**KLC2, Kinesin light chain 2 in Sus scrofa**

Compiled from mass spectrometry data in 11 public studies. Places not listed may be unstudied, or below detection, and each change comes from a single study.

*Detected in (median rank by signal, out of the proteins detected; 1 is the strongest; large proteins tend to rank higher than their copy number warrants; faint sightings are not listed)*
oocytes; #200 of 1700 (1 study)
articular cartilage; #230 of 520 (1 study)
cerebral cortex; #1000 of 4600 (1 study)
IPEC-J2 cells (Sus scrofa with Salmonella enterica); #890 of 2100 (1 study)
IPEC-J2 cells; #1000 of 2000 (1 study)
caudate nucleus; #1700 of 5100 (1 study)
pancreatic ductal organoids; #2500 of 8300 (1 study)
anterior pituitary cells; #2700 of 6400 (1 study)
granulosa cells; #2400 of 4300 (1 study)
endometrium; #2800 of 5100 (1 study)
pancreas; #4300 of 6900 (1 study)

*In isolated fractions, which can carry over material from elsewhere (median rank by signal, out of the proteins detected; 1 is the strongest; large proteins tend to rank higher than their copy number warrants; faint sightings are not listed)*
gastric parietal cells, tubulovesicles; #23 of 2400 (1 study)
gastric parietal cells, stimulation-associated vesicles; #36 of 2400 (1 study)

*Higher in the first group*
6 months vs 0 months old, large-body Lijiang pigs — longissimus dorsi muscle of large-body Lijiang pigs — 1.8x (n=3)
6 months vs 0 months old, small-body Lijiang pigs — longissimus dorsi muscle of small-body Lijiang pigs — 1.6x (n=3)